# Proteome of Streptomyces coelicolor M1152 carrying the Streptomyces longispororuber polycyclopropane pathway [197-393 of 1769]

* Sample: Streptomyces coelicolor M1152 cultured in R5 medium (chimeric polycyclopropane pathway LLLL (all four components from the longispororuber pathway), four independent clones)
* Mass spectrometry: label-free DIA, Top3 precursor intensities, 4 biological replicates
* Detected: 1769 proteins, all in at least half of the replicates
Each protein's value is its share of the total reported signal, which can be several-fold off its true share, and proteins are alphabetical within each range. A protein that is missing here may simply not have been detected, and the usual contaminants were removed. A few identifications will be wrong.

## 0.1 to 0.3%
* asd – Aspartate-semialdehyde dehydrogenase
* clpP1 – ATP-dependent Clp protease proteolytic subunit 1
* hrdB – RNA polymerase principal sigma factor HrdB
* leuS – Leucine--tRNA ligase
* nuoG – NADH-quinone oxidoreductase subunit G
* prcA – Proteasome subunit alpha
* rplN – 50S ribosomal protein L14
* rplU – 50S ribosomal protein L21
* rpmA – 50S ribosomal protein L27
* rpsH – 30S ribosomal protein S8
* SCO0379 – Catalase
* SCO0608 – Putative regulatory protein
* SCO0681 – Putative ferredoxin/ferredoxin-NADP reductase (Putative secreted protein)
* SCO0993 – Uncharacterized protein
* SCO1081 – Putative electron transfer flavoprotein, alpha subunit
* SCO1296 – Uncharacterized protein
* SCO1925 – Uncharacterized protein
* SCO2369 – Putative thiol-specific antioxidant protein
* SCO2371 – Pyruvate dehydrogenase E1 component
* SCO2611 – Rod shape-determining protein
* SCO2884 – Putative cytochrome P450
* SCO3420 – Putative aldehyde dehydrogenase
* SCO3790 – Uncharacterized protein
* SCO3966 – Putative secreted protein
* SCO5249 – Putative nucleotide-binding protein
* SCO5657 – Aldehyde dehydrogenase
* SCO6005 – Putative lipoprotein
* serC – Phosphoserine aminotransferase
* tesB – Acyl-CoA thioesterase II

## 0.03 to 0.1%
* aceB – Malate synthase
* adk – Adenylate kinase
* afsQ1 – Transcriptional regulatory protein AfsQ1
* aroC – Chorismate synthase
* aroH – Phospho-2-dehydro-3-deoxyheptonate aldolase
* carB – Carbamoyl-phosphate synthase large chain
* ctaC – Probable cytochrome c oxidase subunit 2
* ctaD1 – Probable cytochrome c oxidase subunit 1-alpha
* dapD – 2,3,4,5-tetrahydropyridine-2,6-dicarboxylate N-succinyltransferase
* disA – DNA integrity scanning protein DisA
* fba – Fructose-bisphosphate aldolase
* ffh – Signal recognition particle protein
* fumC – Fumarate hydratase class II
* gatA – Glutamyl-tRNA(Gln) amidotransferase subunit A
* gatB – Aspartyl/glutamyl-tRNA(Asn/Gln) amidotransferase subunit B
* glmU – Bifunctional protein GlmU
* glpK2 – Glycerol kinase 2
* gltX – Glutamate--tRNA ligase
* greA – Transcription elongation factor GreA
* gyrB – DNA gyrase subunit B
* hpd – 4-hydroxyphenylpyruvate dioxygenase
* ileS – Isoleucine--tRNA ligase
* ilvE – Probable branched-chain-amino-acid aminotransferase
* infC – Translation initiation factor IF-3
* ligA1 – DNA ligase 1
* lysS – Lysine--tRNA ligase
* metE – 5-methyltetrahydropteroyltriglutamate--homocysteine methyltransferase
* nadE – NH(3)-dependent NAD(+) synthetase
* ndk – Nucleoside diphosphate kinase
* nrdJ – Vitamin B12-dependent ribonucleotide reductase
* nuoD2 – NADH-quinone oxidoreductase subunit D 2
* nuoI1 – NADH-quinone oxidoreductase subunit I 1
* nusG – Transcription termination/antitermination protein NusG
* pat – Putative phenylalanine aminotransferase
* pgi2 – Glucose-6-phosphate isomerase 2
* ppa – Inorganic pyrophosphatase
* ppk – Polyphosphate kinase
* priA – Phosphoribosyl isomerase A
* prs – Ribose-phosphate pyrophosphokinase
* ptsH – Phosphocarrier protein HPr
* ptsI – Phosphoenolpyruvate-protein phosphotransferase
* purA – Adenylosuccinate synthetase
* purH – Bifunctional purine biosynthesis protein PurH
* pyrH – Uridylate kinase
* rplP – 50S ribosomal protein L16
* rpmC – 50S ribosomal protein L29
* rpsF – 30S ribosomal protein S6
* rpsP – 30S ribosomal protein S16
* rpsS – 30S ribosomal protein S19
* rsbV – Anti-sigma-B factor antagonist
* SCO0387 – Putative bi-domain oxidoreductase
* SCO0392 – Putative methyltransferase
* SCO0525 – Uncharacterized protein
* SCO0563 – Uncharacterized protein
* SCO0641 – Tellurium resistance protein
* SCO0741 – Putative oxidoreductase
* SCO0804 – Uncharacterized protein
* SCO0805 – Putative prolyl aminopeptidase
* SCO0884 – Probable oxidoreductase
* SCO1074 – Putative peptidase
* SCO1082 – Putative electron transfer flavoprotein, beta subunit
* SCO1088 – Putative oxidoreductase
* SCO1182 – Uncharacterized protein
* SCO1290 – Putative secreted alkaline phosphatase
* SCO1384 – Uncharacterized protein
* SCO1477 – Putative flavoprotein homologue (Partial)
* SCO1626 – Putative cytochrome P450
* SCO1647 – Uncharacterized protein
* SCO1657 – Putative methionine synthase
* SCO1676 – Putative peptidase
* SCO1766 – Putative glycohydrolase
* SCO1793 – Putative secreted protein
* SCO1796 – Putative secreted protein
* SCO1798 – Putative ABC transporter ATP-binding subunit
* SCO1814 – Enoyl-[acyl-carrier-protein] reductase
* SCO1857 – Putative bifunctional protein (CbiGH)
* SCO1860 – Putative secreted protein
* SCO1906 – Putative secreted protein
* SCO2065 – Uncharacterized protein
* SCO2067 – Putative membrane protein
* SCO2077 – Uncharacterized protein
* SCO2158 – Putative kinase
* SCO2161 – Uncharacterized protein
* SCO2164 – Putative integral membrane efflux protein
* SCO2168 – Uncharacterized protein
* SCO2183 – Pyruvate dehydrogenase E1 component
* SCO2272 – Binding-protein-dependent transport lipoprotein
* SCO2314 – Putative integral membrane protein
* SCO2390 – 3-oxoacyl-[acyl-carrier-protein] synthase 2
* SCO2438 – Putative secreted protein
* SCO2582 – Uncharacterized protein
* SCO2590 – Putative glycosyltransferase
* SCO2668 – Uncharacterized protein
* SCO2792 – AraC-family transcriptional regulator
* SCO2910 – Putative cysteine synthase
* SCO2915 – Uncharacterized protein
* SCO2951 – Putative malate oxidoreductase
* SCO3009 – Uncharacterized protein
* SCO3375 – Putative Lsr2-like protein
* SCO3767 – Uncharacterized protein
* SCO3808 – Uncharacterized protein
* SCO3848 – Probable serine/threonine-protein kinase SCO3848
* SCO3877 – Putative 6-phosphogluconate dehydrogenase
* SCO3903 – Uncharacterized protein
* SCO3904 – Uncharacterized protein
* SCO4048 – Uncharacterized protein
* SCO4091 – Putative DNA-binding protein
* SCO4230 – Putative response regulator
* SCO4240 – ABC transporter ATP-binding protein
* SCO4294 – Uncharacterized protein
* SCO4314 – Uncharacterized protein
* SCO4352 – Putative oxidoreductase
* SCO4493 – Putative asnC-family transcriptional regulator
* SCO4498 – Putative proton transport protein
* SCO4505 – Cold shock protein
* SCO4595 – Putative oxidoreductase
* SCO4677 – Putative regulatory protein
* SCO4771 – Putative inosine-5'-monophosphate dehydrogenase
* SCO4803 – Uncharacterized protein
* SCO4855 – Succinate dehydrogenase iron-sulfur subunit
* SCO4880 – Putative transferase
* SCO4884 – Putative lipoprotein
* SCO4885 – Putative lipoprotein
* SCO4895 – Putative ECF sigma factor
* SCO4920 – Putative deoR-family transcriptional regulator
* SCO4921 – Putative acyl-CoA carboxylase complex A subunit
* SCO4934 – Putative lipoprotein
* SCO4955 – Putative ATP/GTP-binding protein
* SCO5006 – Putative septum site-determining protein
* SCO5044 – Fumarate hydratase class I
* SCO5047 – Fructose-1,6-bisphosphatase
* SCO5195 – Uncharacterized protein
* SCO5199 – Uncharacterized protein
* SCO5260 – Secreted protein
* SCO5262 – Putative dehydrogenase
* SCO5329 – Uncharacterized protein
* SCO5355 – Threonine synthase
* SCO5385 – Putative 3-hydroxybutyryl-coA dehydrogenase
* SCO5419 – Putative thioredoxin
* SCO5479 – Oligopeptide ABC transporter ATP-binding protein
* SCO5513 – Acetolactate synthase small subunit
* SCO5519 – Uncharacterized protein
* SCO5676 – Putative 4-aminobutyrate aminotransferase
* SCO5745 – Uncharacterized protein
* SCO5777 – Glutamate uptake system ATP-binding protein
* SCO5822 – Putative DNA gyrase subunit B
* SCO5869 – Uncharacterized protein
* SCO6042 – Uncharacterized protein
* SCO6097 – Sulfate adenylyltransferase subunit 1
* SCO6148 – Uncharacterized protein
* SCO6195 – Putative acetyl-coenzyme A synthetase
* SCO6198 – Putative secreted protein
* SCO6266 – ScbA protein
* SCO6341 – Putative exonuclease
* SCO6493 – Uncharacterized protein
* SCO6531 – Putative ATP/GTP binding protein
* SCO6551 – Putative oxidoreductase
* SCO6638 – Uncharacterized protein
* SCO6732 – Putative fatty acid oxidative multifunctional enzyme
* SCO7399 – Possible binding-protein-dependent transport lipoprotein
* SCO7443 – Phosphoglucomutase
* serS – Serine--tRNA ligase
* ssb2 – Single-stranded DNA-binding protein 2
* thrS – Threonine--tRNA ligase
* tpiA – Triosephosphate isomerase
* trpD1 – Anthranilate phosphoribosyltransferase 1
* uvrB – UvrABC system protein B
* ychF – Ribosome-binding ATPase YchF